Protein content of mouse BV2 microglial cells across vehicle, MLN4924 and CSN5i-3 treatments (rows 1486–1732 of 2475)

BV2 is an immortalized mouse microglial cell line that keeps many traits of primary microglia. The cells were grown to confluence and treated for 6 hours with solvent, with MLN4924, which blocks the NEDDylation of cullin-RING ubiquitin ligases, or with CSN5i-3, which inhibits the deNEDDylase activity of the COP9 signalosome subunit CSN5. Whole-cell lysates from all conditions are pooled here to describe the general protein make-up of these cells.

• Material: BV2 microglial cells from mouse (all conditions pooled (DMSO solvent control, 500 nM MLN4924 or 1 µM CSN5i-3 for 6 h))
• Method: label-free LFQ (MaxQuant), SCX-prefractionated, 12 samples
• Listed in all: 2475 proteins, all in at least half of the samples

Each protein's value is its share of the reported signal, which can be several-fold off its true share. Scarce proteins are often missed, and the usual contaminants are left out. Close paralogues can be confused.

1486. Tmod3, Tropomodulin-3  30 ppm
1487. Mrps9, Small ribosomal subunit protein uS9m  30 ppm
1488. Plgrkt, Plasminogen receptor (KT)  30 ppm, found in 9 of 12
1489. Ptcd3, Small ribosomal subunit protein mS39  29 ppm
1490. Mydgf, Myeloid-derived growth factor  29 ppm
1491. Ap3s1, AP-3 complex subunit sigma-1  29 ppm
1492. Aamp, Angio-associated migratory cell protein  29 ppm
1493. Cul2, Cullin-2  29 ppm, found in 11 of 12
1494. Nup54, Nuclear pore complex protein Nup54  29 ppm
1495. Pafah1b2, Platelet-activating factor acetylhydrolase IB subunit alpha2  29 ppm
1496. Klc1, Kinesin light chain 1  29 ppm
1497. Mapk1, Mitogen-activated protein kinase 1  29 ppm
1498. Utp4, U3 small nucleolar RNA-associated protein 4 homolog  29 ppm, found in 11 of 12
1499. Pin4, Peptidyl-prolyl cis-trans isomerase NIMA-interacting 4  29 ppm
1500. Ythdf1, YTH domain-containing family protein 1  29 ppm, found in 11 of 12
1501. Usp39, Ubiquitin carboxyl-terminal hydrolase 39  29 ppm
1502. Ndufs5, NADH dehydrogenase [ubiquinone] iron-sulfur protein 5  29 ppm, found in 9 of 12
1503. Opa1, Dynamin-like GTPase OPA1, mitochondrial  29 ppm
1504. Sri, Sorcin  29 ppm, found in 9 of 12
1505. Stxbp5, Syntaxin-binding protein 5  28 ppm
1506. S100a1, Protein S100-A1  28 ppm, found in 10 of 12
1507. Noc3l, Nucleolar complex protein 3 homolog  28 ppm
1508. Ccdc93, Coiled-coil domain-containing protein 93  28 ppm
1509. Chlsn, Cholesin  28 ppm
1510. Pura, Transcriptional activator protein Pur-alpha  28 ppm, found in 9 of 12
1511. Psmd12, 26S proteasome non-ATPase regulatory subunit 12  28 ppm
1512. Abcf2, ATP-binding cassette sub-family F member 2  28 ppm, found in 10 of 12
1513. Ampd2, AMP deaminase 2  28 ppm, found in 11 of 12
1514. Prkaca, cAMP-dependent protein kinase catalytic subunit alpha  28 ppm, found in 9 of 12
1515. Ebna1bp2, Probable rRNA-processing protein EBP2  28 ppm, found in 10 of 12
1516. Atp7a, Copper-transporting ATPase 1  28 ppm
1517. Sec13, Protein SEC13 homolog  28 ppm
1518. Spcs2, Signal peptidase complex subunit 2  28 ppm
1519. Nifk, MKI67 FHA domain-interacting nucleolar phosphoprotein  28 ppm, found in 11 of 12
1520. Rbm47, RNA-binding protein 47  28 ppm, found in 11 of 12
1521. Gphn, Gephyrin  28 ppm, found in 11 of 12
1522. Sae1, SUMO-activating enzyme subunit 1  28 ppm, found in 11 of 12
1523. Dek, Protein DEK  28 ppm, found in 10 of 12
1524. Nip7, 60S ribosome subunit biogenesis protein NIP7 homolog  28 ppm, found in 11 of 12
1525. Ripk1, Receptor-interacting serine/threonine-protein kinase 1  28 ppm, found in 11 of 12
1526. Mcts1/Mcts2, Malignant T-cell-amplified sequence 1  27 ppm
1527. Glyr1, Cytokine-like nuclear factor N-PAC  27 ppm
1528. Fam114a2, Protein FAM114A2  27 ppm
1529. Rprd1b, Regulation of nuclear pre-mRNA domain-containing protein 1B  27 ppm
1530. Pspc1, Paraspeckle component 1  27 ppm, found in 11 of 12
1531. Sphk2, Sphingosine kinase 2  27 ppm, found in 11 of 12
1532. Reep5, Receptor expression-enhancing protein  27 ppm, found in 10 of 12
1533. Snx4, Sorting nexin-4  27 ppm, found in 11 of 12
1534. Bpnt1, 3'(2'),5'-bisphosphate nucleotidase 1  27 ppm
1535. Timm50, Mitochondrial import inner membrane translocase subunit TIM50  27 ppm, found in 11 of 12
1536. Gk, Glycerol kinase  27 ppm
1537. Nrbp1, Nuclear receptor-binding protein  27 ppm, found in 11 of 12
1538. Usp24, Ubiquitin carboxyl-terminal hydrolase 24  27 ppm, found in 11 of 12
1539. Aldh1l2, Mitochondrial 10-formyltetrahydrofolate dehydrogenase  27 ppm
1540. Psmb10, Proteasome subunit beta type-10  27 ppm
1541. Ano6, Anoctamin-6  27 ppm, found in 9 of 12
1542. Vti1b, Vesicle transport through interaction with t-SNAREs homolog 1B  27 ppm, found in 10 of 12
1543. Prrc2a, Protein PRRC2A  27 ppm
1544. Sgta, Small glutamine-rich tetratricopeptide repeat-containing protein alpha  27 ppm
1545. Pgrmc1, Membrane-associated progesterone receptor component 1  27 ppm, found in 11 of 12
1546. Pls3, Plastin-3  27 ppm, found in 10 of 12
1547. Ubl4a, Ubiquitin-like protein 4A  27 ppm
1548. Son, Protein SON  26 ppm, found in 11 of 12
1549. Tes, Testin  26 ppm, found in 11 of 12
1550. Atl3, Atlastin-3  26 ppm, found in 10 of 12
1551. Pelp1, Proline-, glutamic acid- and leucine-rich protein 1  26 ppm, found in 10 of 12
1552. Eps15, Epidermal growth factor receptor substrate 15  26 ppm, found in 11 of 12
1553. Napg, Gamma-soluble NSF attachment protein  26 ppm, found in 10 of 12
1554. Gfpt1, Glutamine--fructose-6-phosphate aminotransferase [isomerizing] 1  26 ppm
1555. Tubb2a/Tubb2b, Tubulin beta-2A chain  26 ppm, found in 11 of 12
1556. Sart3, Spliceosome associated factor 3, U4/U6 recycling protein  26 ppm, found in 11 of 12
1557. Kdm1a, Lysine-specific histone demethylase 1A  26 ppm
1558. Naxd, ATP-dependent (S)-NAD(P)H-hydrate dehydratase  26 ppm
1559. Usp7, Ubiquitin carboxyl-terminal hydrolase 7  26 ppm, found in 11 of 12
1560. Mrpl21, Large ribosomal subunit protein bL21m  26 ppm, found in 11 of 12
1561. Rbm12, RNA-binding protein 12  26 ppm
1562. Pnn, Pinin  26 ppm, found in 10 of 12
1563. Pwp2, Periodic tryptophan protein 2 homolog  26 ppm, found in 11 of 12
1564. Ints7, Integrator complex subunit 7  26 ppm, found in 8 of 12
1565. Fmnl1, Formin-like protein 1  26 ppm, found in 10 of 12
1566. Ap1m1, AP-1 complex subunit mu-1  26 ppm, found in 10 of 12
1567. Siglec1, Sialoadhesin  26 ppm
1568. Slc25a22, Mitochondrial glutamate carrier 1  26 ppm
1569. Cyfip1, Cytoplasmic FMR1-interacting protein 1  26 ppm
1570. Snrpf, Small nuclear ribonucleoprotein F  26 ppm, found in 9 of 12
1571. Bop1, Ribosome biogenesis protein BOP1  26 ppm, found in 11 of 12
1572. Ndufb7, NADH dehydrogenase [ubiquinone] 1 beta subcomplex subunit 7  26 ppm, found in 11 of 12
1573. Srp54, Signal recognition particle subunit SRP54  26 ppm, found in 11 of 12
1574. Celf1, CUGBP Elav-like family member 1  26 ppm, found in 8 of 12
1575. Dnajc11, DnaJ homolog subfamily C member 11  26 ppm, found in 11 of 12
1576. Psip1, PC4 and SFRS1-interacting protein  25 ppm
1577. Polr1c, DNA-directed RNA polymerases I and III subunit RPAC1  25 ppm, found in 6 of 12
1578. Uba3, NEDD8-activating enzyme E1 catalytic subunit  25 ppm, found in 11 of 12
1579. Washc2, WASH complex subunit 2  25 ppm
1580. Syne1, Nesprin-1  25 ppm, found in 10 of 12
1581. Skic2, Superkiller complex protein 2  25 ppm
1582. Dhfr, Dihydrofolate reductase  25 ppm, found in 11 of 12
1583. Actl6a, Actin-like protein 6A  25 ppm
1584. Pde12, 2',5'-phosphodiesterase 12  25 ppm, found in 11 of 12
1585. Eno3, Beta-enolase  25 ppm, found in 8 of 12
1586. Abcd3, ATP-binding cassette sub-family D member 3  25 ppm, found in 11 of 12
1587. Arrb2, Beta-arrestin-2  25 ppm, found in 11 of 12
1588. Tsnax, Translin-associated protein X  25 ppm, found in 8 of 12
1589. Tubb6, Tubulin beta-6 chain  25 ppm, found in 11 of 12
1590. Lrrfip1, Leucine-rich repeat flightless-interacting protein 1  25 ppm
1591. Arhgap45, Rho GTPase-activating protein 45  25 ppm
1592. Eps8, Epidermal growth factor receptor kinase substrate 8  25 ppm, found in 11 of 12
1593. Apool, MICOS complex subunit Mic27  25 ppm, found in 11 of 12
1594. Eif2b4, Translation initiation factor eIF2B subunit delta  25 ppm, found in 11 of 12
1595. Nudcd2, NudC domain-containing protein 2  25 ppm
1596. Gltp, Glycolipid transfer protein  25 ppm, found in 6 of 12
1597. Glrx5, Glutaredoxin-related protein 5, mitochondrial  25 ppm, found in 10 of 12
1598. Rbm8a, RNA-binding protein 8A  25 ppm, found in 9 of 12
1599. Dcaf13, DDB1- and CUL4-associated factor 13  25 ppm, found in 11 of 12
1600. Arl1, ADP-ribosylation factor-like protein 1  25 ppm, found in 11 of 12
1601. C3, Complement C3  25 ppm
1602. Znf207, BUB3-interacting and GLEBS motif-containing protein ZNF207  25 ppm, found in 11 of 12
1603. Oga, Protein O-GlcNAcase  24 ppm
1604. Nup153, Nuclear pore complex protein Nup153  24 ppm
1605. Htatip2, Protein HTATIP2  24 ppm, found in 10 of 12
1606. Washc1, WASH complex subunit 1  24 ppm
1607. Wdfy1, WD repeat and FYVE domain-containing protein 1  24 ppm, found in 10 of 12
1608. Gabpa, GA-binding protein alpha chain  24 ppm, found in 10 of 12
1609. Pla2g4a, Cytosolic phospholipase A2  24 ppm
1610. Naa25, N-alpha-acetyltransferase 25, NatB auxiliary subunit  24 ppm, found in 10 of 12
1611. Rbm28, RNA-binding protein 28  24 ppm, found in 11 of 12
1612. Snx9, Sorting nexin-9  24 ppm
1613. Tecpr1, Tectonin beta-propeller repeat-containing protein 1  24 ppm, found in 11 of 12
1614. Septin8, Septin-8  24 ppm, found in 10 of 12
1615. Ppp6r3, Serine/threonine-protein phosphatase 6 regulatory subunit 3  24 ppm, found in 11 of 12
1616. Pop1, Processing of precursor 1, ribonuclease P/MRP family, (S. cerevisiae)  24 ppm
1617. Tmed9, Transmembrane emp24 domain-containing protein 9  24 ppm, found in 11 of 12
1618. Ldah, Lipid droplet-associated hydrolase  24 ppm, found in 11 of 12
1619. Eci2, Enoyl-CoA delta isomerase 2  24 ppm, found in 11 of 12
1620. Gnl1, Guanine nucleotide-binding protein-like 1  24 ppm, found in 11 of 12
1621. Ppp3ca, Protein phosphatase 3 catalytic subunit alpha  24 ppm
1622. Hibadh, 3-hydroxyisobutyrate dehydrogenase, mitochondrial  24 ppm, found in 11 of 12
1623. Iah1, Isoamyl acetate-hydrolyzing esterase 1 homolog  24 ppm, found in 9 of 12
1624. Arrb1, Beta-arrestin-1  24 ppm
1625. Rab18, Ras-related protein Rab-18  24 ppm
1626. Txndc9, Thioredoxin domain-containing protein 9  24 ppm
1627. Ctbp1, C-terminal-binding protein 1  24 ppm, found in 11 of 12
1628. Csnk2a2, Casein kinase II subunit alpha'  24 ppm, found in 9 of 12
1629. Man2b2, Epididymis-specific alpha-mannosidase  24 ppm, found in 8 of 12
1630. Vwa8, von Willebrand factor A domain-containing protein 8  24 ppm
1631. Pds5b, Sister chromatid cohesion protein PDS5 homolog B  24 ppm, found in 10 of 12
1632. Pus7, Pseudouridylate synthase 7 homolog  24 ppm, found in 8 of 12
1633. Irf2bp2, Interferon regulatory factor 2-binding protein 2  24 ppm, found in 10 of 12
1634. Igbp1, Immunoglobulin-binding protein 1  24 ppm
1635. Rragc/Rragd, Ras-related GTP-binding protein C  23 ppm, found in 11 of 12
1636. Vamp8, Vesicle-associated membrane protein 8  23 ppm, found in 8 of 12
1637. Smc1a, Structural maintenance of chromosomes protein 1A  23 ppm
1638. Nob1, RNA-binding protein NOB1  23 ppm, found in 10 of 12
1639. Arf6, ADP-ribosylation factor 6  23 ppm, found in 11 of 12
1640. Spp1, Osteopontin  23 ppm, found in 10 of 12
1641. Fkbp5, Peptidyl-prolyl cis-trans isomerase FKBP5  23 ppm, found in 10 of 12
1642. Gapvd1, GTPase-activating protein and VPS9 domain-containing protein 1  23 ppm, found in 9 of 12
1643. Slc4a2, Anion exchange protein 2  23 ppm, found in 9 of 12
1644. Snap23, Synaptosomal-associated protein 23  23 ppm
1645. Rufy1, RUN and FYVE domain-containing protein 1  23 ppm, found in 11 of 12
1646. Thoc6, THO complex subunit 6 homolog  23 ppm, found in 11 of 12
1647. Sec23a, Protein transport protein Sec23A  23 ppm, found in 10 of 12
1648. Sec63, Translocation protein SEC63 homolog  23 ppm, found in 9 of 12
1649. Trmt1, tRNA (guanine(26)-N(2))-dimethyltransferase  23 ppm, found in 11 of 12
1650. Src/Fyn/Yes1, Proto-oncogene tyrosine-protein kinase Src  23 ppm, found in 7 of 12
1651. Cdk9, Cyclin-dependent kinase 9  23 ppm, found in 11 of 12
1652. Tapbp, Tapasin  23 ppm, found in 11 of 12
1653. Vps41, Vacuolar protein sorting-associated protein 41 homolog  23 ppm, found in 9 of 12
1654. Chchd2, Coiled-coil-helix-coiled-coil-helix domain-containing protein 2  23 ppm
1655. Ctsc, Dipeptidyl peptidase 1  23 ppm, found in 10 of 12
1656. Lrch4, Leucine-rich repeat and calponin homology domain-containing protein 4  23 ppm, found in 10 of 12
1657. Ddx20, Probable ATP-dependent RNA helicase DDX20  23 ppm, found in 11 of 12
1658. Ddx52, Probable ATP-dependent RNA helicase DDX52  23 ppm, found in 11 of 12
1659. Wasf2, Actin-binding protein WASF2  23 ppm, found in 10 of 12
1660. Tmed5, Transmembrane emp24 domain-containing protein 5  23 ppm, found in 10 of 12
1661. Mavs, Mitochondrial antiviral-signaling protein  23 ppm, found in 11 of 12
1662. Prkar2a, cAMP-dependent protein kinase type II-alpha regulatory subunit  23 ppm, found in 10 of 12
1663. Smc3, Structural maintenance of chromosomes protein 3  23 ppm, found in 9 of 12
1664. Baiap2, BAR/IMD domain-containing adapter protein 2  23 ppm, found in 11 of 12
1665. Prpsap2, Phosphoribosyl pyrophosphate synthase-associated protein 2  23 ppm, found in 9 of 12
1666. Q91V76, Ester hydrolase C11orf54 homolog  23 ppm, found in 9 of 12
1667. Abcb7, Iron-sulfur clusters transporter ABCB7, mitochondrial  22 ppm, found in 7 of 12
1668. Ik, Protein Red  22 ppm
1669. Ppp1r18, Phostensin  22 ppm
1670. Mrps7, Small ribosomal subunit protein uS7m  22 ppm
1671. Kgd4, Alpha-ketoglutarate dehydrogenase component 4  22 ppm, found in 7 of 12
1672. Cmas, N-acylneuraminate cytidylyltransferase  22 ppm, found in 11 of 12
1673. Fcgr1, High affinity immunoglobulin gamma Fc receptor I  22 ppm, found in 10 of 12
1674. Prmt3, Protein arginine N-methyltransferase 3  22 ppm, found in 11 of 12
1675. Eml4, Echinoderm microtubule-associated protein-like 4  22 ppm
1676. Gpx1, Glutathione peroxidase 1  22 ppm, found in 10 of 12
1677. Uqcrh, Cytochrome b-c1 complex subunit 6, mitochondrial  22 ppm, found in 9 of 12
1678. Mrps22, Small ribosomal subunit protein mS22  22 ppm, found in 10 of 12
1679. Ubqln1, Ubiquilin-1  22 ppm, found in 8 of 12
1680. Washc4, WASH complex subunit 4  22 ppm, found in 10 of 12
1681. Dera, Deoxyribose-phosphate aldolase  22 ppm, found in 10 of 12
1682. Smad3, Mothers against decapentaplegic homolog 3  22 ppm, found in 11 of 12
1683. Prpsap1, Phosphoribosyl pyrophosphate synthase-associated protein 1  22 ppm
1684. Rmdn3, Regulator of microtubule dynamics protein 3  22 ppm
1685. Lrrc40, Leucine-rich repeat-containing protein 40  22 ppm, found in 11 of 12
1686. Copg2, Coatomer subunit gamma-2  22 ppm
1687. Sh3pxd2b, SH3 and PX domain-containing protein 2B  22 ppm, found in 10 of 12
1688. Chmp5, Charged multivesicular body protein 5  22 ppm, found in 8 of 12
1689. Czib, CXXC motif containing zinc binding protein  22 ppm, found in 10 of 12
1690. Gmppb, Mannose-1-phosphate guanylyltransferase catalytic subunit beta  22 ppm, found in 11 of 12
1691. Sec22b, Vesicle-trafficking protein SEC22b  22 ppm
1692. Sec23ip, SEC23-interacting protein  22 ppm, found in 9 of 12
1693. Srprb, Signal recognition particle receptor subunit beta  22 ppm, found in 10 of 12
1694. Tdrkh, Tudor and KH domain-containing protein  21 ppm
1695. G3bp2, Ras GTPase-activating protein-binding protein 2  21 ppm
1696. Sts, Steryl-sulfatase  21 ppm, found in 10 of 12
1697. Nup50, Nuclear pore complex protein Nup50  21 ppm, found in 9 of 12
1698. Sacm1l, Phosphatidylinositol-3-phosphatase SAC1  21 ppm, found in 11 of 12
1699. Trmt61a, tRNA (adenine(58)-N(1))-methyltransferase catalytic subunit TRMT61A  21 ppm, found in 8 of 12
1700. Arl3, ADP-ribosylation factor-like protein 3  21 ppm
1701. Mrpl16, Large ribosomal subunit protein uL16m  21 ppm, found in 11 of 12
1702. Ndufb3, NADH dehydrogenase [ubiquinone] 1 beta subcomplex subunit 3  21 ppm, found in 8 of 12
1703. Clip1, CAP-Gly domain-containing linker protein 1  21 ppm, found in 8 of 12
1704. Slc25a24, Mitochondrial adenyl nucleotide antiporter SLC25A24  21 ppm, found in 11 of 12
1705. Apip, Methylthioribulose-1-phosphate dehydratase  21 ppm, found in 7 of 12
1706. Golga4, Golgin subfamily A member 4  21 ppm, found in 6 of 12
1707. Rnaseh2a, Ribonuclease H2 subunit A  21 ppm, found in 11 of 12
1708. Trappc3, Trafficking protein particle complex subunit 3  21 ppm
1709. RtcA, RNA 3'-terminal phosphate cyclase  21 ppm, found in 10 of 12
1710. Mrps26, Small ribosomal subunit protein mS26  21 ppm
1711. Nop10, H/ACA ribonucleoprotein complex subunit 3  21 ppm, found in 9 of 12
1712. Faf2, FAS-associated factor 2  21 ppm, found in 8 of 12
1713. Nploc4, Nuclear protein localization protein 4 homolog  21 ppm, found in 10 of 12
1714. Plxna1, Plexin-A1  21 ppm, found in 10 of 12
1715. Heatr3, HEAT repeat-containing protein 3  21 ppm, found in 11 of 12
1716. Swap70, Switch-associated protein 70  21 ppm
1717. Vps16, Vacuolar protein sorting-associated protein 16 homolog  21 ppm, found in 7 of 12
1718. Dnmt3a, DNA (cytosine-5)-methyltransferase 3A  20 ppm, found in 10 of 12
1719. Ddx56, Probable ATP-dependent RNA helicase DDX56  20 ppm, found in 11 of 12
1720. Q61975, Env polypeptide  20 ppm, found in 9 of 12
1721. Ftsj3, pre-rRNA 2'-O-ribose RNA methyltransferase FTSJ3  20 ppm, found in 11 of 12
1722. Rbm17, Splicing factor 45  20 ppm
1723. Wdr46, WD repeat-containing protein 46  20 ppm, found in 11 of 12
1724. Pfdn4, Prefoldin subunit 4  20 ppm, found in 11 of 12
1725. Polr2h, DNA-directed RNA polymerases I, II, and III subunit RPABC3  20 ppm
1726. Scaf4, SR-related and CTD-associated factor 4  20 ppm
1727. Akr7a2, Aflatoxin B1 aldehyde reductase member 2  20 ppm, found in 7 of 12
1728. Fndc3a, Fibronectin type-III domain-containing protein 3A  20 ppm
1729. Cnot1, CCR4-NOT transcription complex subunit 1  20 ppm
1730. Tm9sf2, Transmembrane 9 superfamily member 2  20 ppm, found in 7 of 12
1731. Btaf1, B-TFIID TATA-box binding protein associated factor 1  20 ppm
1732. Aacs, Acetoacetyl-CoA synthetase  20 ppm, found in 10 of 12